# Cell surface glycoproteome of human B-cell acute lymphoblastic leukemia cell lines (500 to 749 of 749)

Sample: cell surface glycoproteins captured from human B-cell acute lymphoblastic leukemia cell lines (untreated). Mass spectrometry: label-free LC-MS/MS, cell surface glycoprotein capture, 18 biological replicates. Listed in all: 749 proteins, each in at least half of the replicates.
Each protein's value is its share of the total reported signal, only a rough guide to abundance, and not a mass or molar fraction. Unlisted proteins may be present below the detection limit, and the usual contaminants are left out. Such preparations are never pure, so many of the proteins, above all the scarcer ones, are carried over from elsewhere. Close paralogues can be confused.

RTN4RL2 — 71 ppm, detected in 12 of 18, known location: cell membrane and membrane raft
SLC25A40 — 71 ppm, known location: mitochondrion
MGAT2 — 71 ppm, known location: Golgi
RNF130 — 71 ppm, detected in 13 of 18, known location: membrane and cytoplasm
HLA-F — 70 ppm, detected in 13 of 18, known location: cell membrane and early endosome membrane
GPAA1 — 70 ppm, detected in 13 of 18, known location: endoplasmic reticulum
STOM — 70 ppm, detected in 14 of 18, known location: cell membrane and cytoplasm
BCAP31 — 70 ppm, detected in 16 of 18, known location: endoplasmic reticulum
MBOAT7 — 70 ppm, detected in 14 of 18, known location: endoplasmic reticulum
KCNQ5 — 69 ppm, detected in 15 of 18, known location: cell membrane
SLC8A1 — 69 ppm, detected in 9 of 18, known location: cell membrane
TLR6 — 68 ppm, detected in 15 of 18, known location: cell membrane and cytoplasmic vesicle
CLPTM1 — 68 ppm, known location: membrane
FAR1 — 68 ppm, detected in 17 of 18, known location: peroxisome
ERGIC3 — 68 ppm, known location: endoplasmic reticulum and Golgi
PTDSS1 — 68 ppm, detected in 12 of 18, known location: endoplasmic reticulum
SLC43A2 — 68 ppm, detected in 13 of 18, known location: cell membrane and basolateral cell membrane
CLEC2D — 67 ppm, known location: cell membrane and endoplasmic reticulum
TMEM214 — 67 ppm, detected in 14 of 18, known location: endoplasmic reticulum
SYNE3 — 67 ppm, detected in 15 of 18, known location: nucleus and rough endoplasmic reticulum
ATP6V0A1 — 67 ppm, detected in 14 of 18, known location: cytoplasmic vesicle and clathrin-coated vesicle membrane
MTDH — 66 ppm, detected in 15 of 18, known location: endoplasmic reticulum and nucleus
SYNE2 — 66 ppm, detected in 10 of 18, known location: nucleus and sarcoplasmic reticulum membrane
TGOLN2 — 66 ppm, known location: cell membrane and Golgi
OXA1L — 66 ppm, detected in 17 of 18, known location: mitochondrion
MFN2 — 65 ppm, detected in 15 of 18, known location: mitochondrion
RAB27A — 64 ppm, known location: membrane and melanosome
TGFBR1 — 64 ppm, detected in 16 of 18, known location: cell membrane and cell junction
ILVBL — 62 ppm, known location: endoplasmic reticulum
MLEC — 62 ppm, detected in 17 of 18, known location: endoplasmic reticulum
APOOL — 62 ppm, detected in 16 of 18, known location: mitochondrion
CDS2 — 62 ppm, known location: endoplasmic reticulum
CD33 — 62 ppm, detected in 12 of 18, known location: cell membrane and peroxisome
ATP2A3 — 62 ppm, detected in 15 of 18, known location: nucleus and endoplasmic reticulum
EHD4 — 61 ppm, detected in 10 of 18, known location: early endosome membrane and recycling endosome membrane
RAB9A — 61 ppm, detected in 15 of 18, known location: cell membrane and endoplasmic reticulum
SPTLC2 — 61 ppm, detected in 17 of 18, known location: endoplasmic reticulum
SERINC3 — 60 ppm, detected in 14 of 18, known location: cell membrane and Golgi
PCDHGC3 — 60 ppm, detected in 13 of 18, known location: cell membrane
ITFG1 — 60 ppm, detected in 12 of 18, known location: secreted and membrane
BCS1L — 59 ppm, detected in 15 of 18, known location: mitochondrion
DHCR7 — 59 ppm, detected in 15 of 18, known location: endoplasmic reticulum
SLC29A2 — 59 ppm, detected in 12 of 18, known location: apical cell membrane and basolateral cell membrane
GNG5 — 59 ppm, detected in 16 of 18, known location: cell membrane
SLC25A20 — 58 ppm, detected in 17 of 18, known location: mitochondrion
ATP6AP2 — 58 ppm, detected in 15 of 18, known location: endoplasmic reticulum and lysosome
ALG5 — 58 ppm, known location: endoplasmic reticulum
TOMM22 — 58 ppm, known location: mitochondrion
CERS2 — 58 ppm, detected in 17 of 18, known location: endoplasmic reticulum
SORL1 — 57 ppm, detected in 10 of 18, known location: Golgi and endosome membrane
MAN2A1 — 57 ppm, detected in 17 of 18, known location: Golgi
CAP1 — 56 ppm, known location: cell membrane
GAPVD1 — 56 ppm, detected in 17 of 18, known location: membrane and endosome
CEMIP2 — 56 ppm, detected in 14 of 18, known location: cell membrane
ATP6V0D1 — 56 ppm, detected in 16 of 18, known location: membrane and lysosome
APBB1IP — 56 ppm, detected in 17 of 18, known location: cell membrane and cell projection
UGT3A2 — 56 ppm, detected in 9 of 18, known location: membrane
ITCH — 56 ppm, detected in 14 of 18, known location: cell membrane and cytoplasm
TMEM209 — 55 ppm, detected in 13 of 18, known location: membrane and nucleus
ITM2C — 55 ppm, detected in 13 of 18, known location: lysosome and cell membrane
PIGT — 55 ppm, detected in 17 of 18, known location: endoplasmic reticulum
AUP1 — 55 ppm, known location: endoplasmic reticulum and lipid droplet
PHIP — 54 ppm, known location: nucleus
CD93 — 54 ppm, detected in 11 of 18, known location: cell membrane
HCLS1 — 54 ppm, known location: membrane and cytoplasm
LRIG1 — 54 ppm, detected in 15 of 18, known location: cell membrane
ANKH — 54 ppm, known location: cell membrane
TMEM126A — 54 ppm, detected in 14 of 18, known location: mitochondrion
TMEM43 — 54 ppm, detected in 12 of 18, known location: endoplasmic reticulum and nucleus
SLC9A6 — 53 ppm, detected in 13 of 18, known location: endosome membrane and recycling endosome membrane
TMX3 — 53 ppm, detected in 12 of 18, known location: endoplasmic reticulum
C1orf159 — 53 ppm, detected in 13 of 18, known location: membrane
ZMPSTE24 — 53 ppm, known location: endoplasmic reticulum and nucleus
TMEM263 — 53 ppm, detected in 12 of 18, known location: membrane
RER1 — 53 ppm, detected in 11 of 18, known location: Golgi
CNNM2 — 53 ppm, known location: cell membrane
ATRN — 52 ppm, detected in 15 of 18, known location: cell membrane and secreted
PNPLA6 — 52 ppm, detected in 11 of 18, known location: endoplasmic reticulum
SACM1L — 52 ppm, known location: endoplasmic reticulum and Golgi
ABCB7 — 52 ppm, detected in 14 of 18, known location: mitochondrion
F2RL3 — 51 ppm, detected in 13 of 18, known location: cell membrane
SLC12A4 — 51 ppm, detected in 14 of 18, known location: cell membrane
TMEM97 — 51 ppm, detected in 12 of 18, known location: rough endoplasmic reticulum membrane and nucleus
PIP5K1A — 51 ppm, detected in 13 of 18, known location: cell membrane and cytoplasm
EVI2A — 51 ppm, detected in 11 of 18, known location: membrane
ENPP1 — 50 ppm, detected in 10 of 18, known location: cell membrane and basolateral cell membrane
MAN1A2 — 50 ppm, known location: Golgi
POM121 — 49 ppm, detected in 15 of 18, known location: nucleus and nuclear pore complex
LCLAT1 — 49 ppm, known location: endoplasmic reticulum
RRBP1 — 49 ppm, known location: endoplasmic reticulum
TPBG — 49 ppm, detected in 9 of 18, known location: cell membrane
GOLM2 — 49 ppm, known location: membrane
SLC25A15 — 48 ppm, detected in 15 of 18, known location: mitochondrion
RHOT1 — 48 ppm, detected in 17 of 18, known location: mitochondrion
SFXN2 — 48 ppm, detected in 12 of 18, known location: mitochondrion
VCAM1 — 48 ppm, detected in 9 of 18, known location: cell membrane and secreted
PALS2 — 48 ppm, detected in 16 of 18, known location: membrane
GPC1 — 47 ppm, detected in 12 of 18, known location: cell membrane and endosome
SLCO4A1 — 47 ppm, detected in 16 of 18, known location: cell membrane
CDIPT — 47 ppm, detected in 14 of 18, known location: endoplasmic reticulum and cell membrane
MGAT1 — 47 ppm, detected in 17 of 18, known location: Golgi and cytoplasm
CPD — 47 ppm, detected in 16 of 18, known location: cell membrane
ADGRL1 — 46 ppm, detected in 14 of 18, known location: cell membrane and cell projection
YTHDF3 — 46 ppm, detected in 17 of 18, known location: cytoplasm and cytosol
SUN1 — 46 ppm, detected in 16 of 18, known location: nucleus
TIMM29 — 46 ppm, detected in 17 of 18, known location: mitochondrion
PAG1 — 45 ppm, detected in 10 of 18, known location: cell membrane
AP2S1 — 45 ppm, detected in 12 of 18, known location: cell membrane and membrane
PDCD6 — 44 ppm, detected in 14 of 18, known location: endoplasmic reticulum and cytoplasmic vesicle
PGRMC1 — 43 ppm, detected in 15 of 18, known location: microsome membrane and smooth endoplasmic reticulum membrane
COMT — 43 ppm, detected in 14 of 18, known location: cytoplasm and cell membrane
ALG1 — 43 ppm, known location: endoplasmic reticulum
SUSD3 — 43 ppm, detected in 13 of 18, known location: cell membrane
BPNT2 — 43 ppm, detected in 12 of 18, known location: Golgi
LRBA — 42 ppm, known location: cell membrane and endoplasmic reticulum
PREB — 42 ppm, detected in 11 of 18, known location: endoplasmic reticulum and nucleus
ARHGAP17 — 42 ppm, known location: membrane and cytoplasm
SERINC1 — 42 ppm, detected in 17 of 18, known location: endoplasmic reticulum
FADS1 — 42 ppm, detected in 13 of 18, known location: endoplasmic reticulum and mitochondrion
KIAA2013 — 41 ppm, detected in 12 of 18, known location: membrane
MPDU1 — 41 ppm, detected in 12 of 18, known location: membrane
EMILIN1 — 41 ppm, detected in 9 of 18, known location: secreted and extracellular space
ALDH3A2 — 41 ppm, detected in 14 of 18, known location: microsome membrane and endoplasmic reticulum
MT-ND4 — 39 ppm, known location: mitochondrion
CD37 — 38 ppm, detected in 14 of 18, known location: cell membrane
SNTB2 — 37 ppm, detected in 15 of 18, known location: membrane and cytoplasmic vesicle
RRAS2 — 37 ppm, detected in 14 of 18, known location: cell membrane and Golgi
HLA-DMB — 37 ppm, detected in 14 of 18, known location: late endosome membrane and lysosome
INTS2 — 37 ppm, detected in 11 of 18, known location: nucleus and cytoplasm
MAN1B1 — 37 ppm, detected in 16 of 18, known location: endoplasmic reticulum
CYBB — 36 ppm, detected in 13 of 18, known location: cell membrane
MCU — 36 ppm, detected in 17 of 18, known location: mitochondrion
ACSL5 — 36 ppm, detected in 12 of 18, known location: mitochondrion and endoplasmic reticulum
MT-ND5 — 36 ppm, detected in 15 of 18, known location: mitochondrion
HVCN1 — 36 ppm, detected in 11 of 18, known location: cell membrane and apical cell membrane
NSDHL — 36 ppm, detected in 15 of 18, known location: endoplasmic reticulum and lipid droplet
HSD17B7 — 35 ppm, detected in 11 of 18, known location: endoplasmic reticulum
PIGU — 35 ppm, detected in 16 of 18, known location: endoplasmic reticulum
PIGS — 35 ppm, detected in 11 of 18, known location: endoplasmic reticulum
FDFT1 — 34 ppm, detected in 15 of 18, known location: endoplasmic reticulum
TMEM106B — 34 ppm, detected in 14 of 18, known location: late endosome membrane and lysosome
ABHD12 — 34 ppm, detected in 13 of 18, known location: endoplasmic reticulum
TENM3 — 34 ppm, detected in 14 of 18, known location: cell membrane and cell projection
RDH11 — 34 ppm, detected in 12 of 18, known location: endoplasmic reticulum
DISP1 — 34 ppm, detected in 11 of 18, known location: membrane
PTTG1IP — 34 ppm, detected in 9 of 18, known location: membrane and cytoplasm
STX4 — 33 ppm, detected in 12 of 18, known location: cell membrane and cell projection
STIM1 — 33 ppm, detected in 15 of 18, known location: cell membrane and endoplasmic reticulum
TM9SF1 — 32 ppm, detected in 13 of 18, known location: lysosome and cytoplasmic vesicle
UXS1 — 32 ppm, detected in 11 of 18, known location: Golgi
SEC22B — 32 ppm, detected in 15 of 18, known location: endoplasmic reticulum and Golgi
SLC9A7 — 31 ppm, detected in 16 of 18, known location: Golgi and recycling endosome membrane
LRFN4 — 31 ppm, detected in 12 of 18, known location: membrane
LAX1 — 31 ppm, detected in 11 of 18, known location: cell membrane
WDFY4 — 31 ppm, detected in 11 of 18, known location: early endosome and endoplasmic reticulum
RHBDF2 — 31 ppm, detected in 11 of 18, known location: endoplasmic reticulum and cell membrane
PRMT8 — 30 ppm, detected in 10 of 18, known location: cell membrane
MIA3 — 30 ppm, detected in 10 of 18, known location: endoplasmic reticulum
EPHB3 — 30 ppm, detected in 10 of 18, known location: cell membrane and cell projection
TMEM117 — 29 ppm, detected in 14 of 18, known location: cell membrane
SLC35B2 — 29 ppm, detected in 16 of 18, known location: Golgi
MTFP1 — 29 ppm, detected in 10 of 18, known location: mitochondrion
LMF2 — 29 ppm, detected in 11 of 18, known location: endoplasmic reticulum
POR — 29 ppm, detected in 15 of 18, known location: endoplasmic reticulum
SLC25A32 — 29 ppm, detected in 12 of 18, known location: mitochondrion
GRK6 — 29 ppm, detected in 14 of 18, known location: membrane
MICOS13 — 29 ppm, detected in 11 of 18, known location: mitochondrion
TMEM63B — 28 ppm, detected in 9 of 18, known location: cell membrane and endoplasmic reticulum
GPR107 — 28 ppm, detected in 15 of 18, known location: cell membrane and Golgi
TMCO1 — 28 ppm, detected in 13 of 18, known location: endoplasmic reticulum and Golgi
COX15 — 28 ppm, detected in 11 of 18, known location: mitochondrion
SLC22A16 — 28 ppm, detected in 10 of 18, known location: cell membrane
SEC61B — 28 ppm, detected in 16 of 18, known location: endoplasmic reticulum
SLC11A2 — 28 ppm, detected in 12 of 18, known location: early endosome membrane and apical cell membrane
TCIRG1 — 28 ppm, detected in 14 of 18, known location: membrane
SLC38A9 — 28 ppm, detected in 12 of 18, known location: lysosome and late endosome membrane
NEPRO — 27 ppm, detected in 15 of 18, known location: nucleus and nucleolus
B4GALT1 — 27 ppm, detected in 9 of 18, known location: Golgi and cell membrane
ABHD16A — 27 ppm, detected in 10 of 18, known location: membrane
LRFN2 — 27 ppm, detected in 13 of 18, known location: membrane and synapse
JAM2 — 27 ppm, detected in 9 of 18, known location: cell membrane and cell junction
B3GAT3 — 26 ppm, detected in 11 of 18, known location: Golgi
FKBP8 — 26 ppm, detected in 17 of 18, known location: mitochondrion
RAB5A — 26 ppm, detected in 15 of 18, known location: cell membrane and early endosome membrane
SOAT1 — 26 ppm, detected in 12 of 18, known location: endoplasmic reticulum
PGRMC2 — 26 ppm, detected in 14 of 18, known location: membrane and nucleus
TM9SF2 — 25 ppm, detected in 9 of 18, known location: endosome membrane and Golgi
CD79B — 25 ppm, detected in 9 of 18, known location: cell membrane
EMC3 — 25 ppm, detected in 13 of 18, known location: endoplasmic reticulum
CD79A — 25 ppm, detected in 10 of 18, known location: cell membrane
SGPL1 — 24 ppm, detected in 11 of 18, known location: endoplasmic reticulum
SLC35E1 — 24 ppm, detected in 14 of 18, known location: membrane
MARK2 — 24 ppm, detected in 16 of 18, known location: cell membrane and cytoplasm
ATL2 — 24 ppm, detected in 12 of 18, known location: endoplasmic reticulum
DSG2 — 24 ppm, detected in 14 of 18, known location: cell membrane and cell junction
NFXL1 — 24 ppm, detected in 13 of 18, known location: membrane
SLC16A3 — 22 ppm, detected in 11 of 18, known location: cell membrane and basolateral cell membrane
CD320 — 22 ppm, detected in 11 of 18, known location: cell membrane
NDUFB8 — 22 ppm, detected in 9 of 18, known location: mitochondrion
CISD1 — 21 ppm, detected in 9 of 18, known location: mitochondrion
ELOVL1 — 21 ppm, detected in 9 of 18, known location: endoplasmic reticulum
ICMT — 21 ppm, detected in 12 of 18, known location: endoplasmic reticulum
RELT — 21 ppm, detected in 10 of 18, known location: cell membrane and cytoplasm
PEX11B — 21 ppm, detected in 9 of 18, known location: peroxisome
ATP13A1 — 19 ppm, detected in 16 of 18, known location: endoplasmic reticulum
CD248 — 19 ppm, detected in 9 of 18, known location: membrane
ALG10B/ALG10 — 19 ppm, detected in 10 of 18, known location: endoplasmic reticulum
MPC2 — 19 ppm, detected in 9 of 18, known location: mitochondrion
RFT1 — 19 ppm, detected in 12 of 18, known location: endoplasmic reticulum
CISD2 — 18 ppm, detected in 11 of 18, known location: endoplasmic reticulum and mitochondrion
RUSF1 — 18 ppm, detected in 9 of 18, known location: membrane
IFITM3 — 17 ppm, detected in 11 of 18, known location: cell membrane and late endosome membrane
FOXRED1 — 17 ppm, detected in 9 of 18, known location: mitochondrion
TMED1 — 17 ppm, detected in 10 of 18, known location: cell membrane and endoplasmic reticulum
RAB5B — 16 ppm, detected in 11 of 18, known location: cell membrane and early endosome membrane
DAD1 — 16 ppm, detected in 10 of 18, known location: endoplasmic reticulum
RASA3 — 16 ppm, detected in 12 of 18, known location: cell membrane
ACVR1 — 16 ppm, detected in 12 of 18, known location: membrane
CRTAP — 15 ppm, detected in 9 of 18, known location: secreted and extracellular space
TYRO3 — 15 ppm, detected in 10 of 18, known location: cell membrane
MAST1 — 15 ppm, detected in 9 of 18, known location: cell membrane and cytoplasm
ALG6 — 15 ppm, detected in 12 of 18, known location: endoplasmic reticulum
GNG10 — 14 ppm, detected in 9 of 18, known location: cell membrane
CD69 — 14 ppm, detected in 11 of 18, known location: cell membrane
TMEM63A — 13 ppm, detected in 10 of 18, known location: lysosome and early endosome membrane
SRGAP2 — 13 ppm, detected in 11 of 18, known location: cell membrane and cell projection
ABCB6 — 13 ppm, detected in 9 of 18, known location: cell membrane and mitochondrion
RAB29 — 13 ppm, detected in 9 of 18, known location: cell membrane and cytoplasm
ACP2 — 13 ppm, detected in 9 of 18, known location: lysosome
ENTPD1 — 12 ppm, detected in 14 of 18, known location: membrane and caveola
DERL2 — 12 ppm, detected in 9 of 18, known location: endoplasmic reticulum
MGST3 — 12 ppm, detected in 10 of 18, known location: mitochondrion
ATP5MF — 12 ppm, detected in 9 of 18, known location: mitochondrion
IL27RA — 12 ppm, detected in 9 of 18, known location: membrane
EDEM1 — 12 ppm, detected in 10 of 18, known location: endoplasmic reticulum
EPHA3 — 11 ppm, detected in 12 of 18, known location: cell membrane and secreted
CALHM2 — 10 ppm, detected in 10 of 18, known location: cell membrane
FAM20B — 9.7 ppm, detected in 9 of 18, known location: Golgi
LPGAT1 — 9.2 ppm, detected in 12 of 18, known location: endoplasmic reticulum
CACNA2D1 — 8.4 ppm, detected in 11 of 18, known location: membrane and cell membrane
CLN3 — 8.4 ppm, detected in 9 of 18, known location: lysosome and late endosome
LLGL1 — 7.1 ppm, detected in 9 of 18, known location: early endosome membrane and Golgi
ADGRG1 — 6.8 ppm, detected in 9 of 18, known location: cell membrane and secreted
SEMA7A — 6.6 ppm, detected in 11 of 18, known location: cell membrane
SCO2 — 6.4 ppm, detected in 9 of 18, known location: mitochondrion
PCDH10 — 6.2 ppm, detected in 9 of 18, known location: cell membrane
ITGA1 — 6.2 ppm, detected in 9 of 18, known location: membrane
SPNS1 — 5.9 ppm, detected in 9 of 18, known location: lysosome and mitochondrion
RNF5 — 4 ppm, detected in 9 of 18, known location: cell membrane and mitochondrion
ABCB1 — 1.6 ppm, detected in 17 of 18, known location: cell membrane and apical cell membrane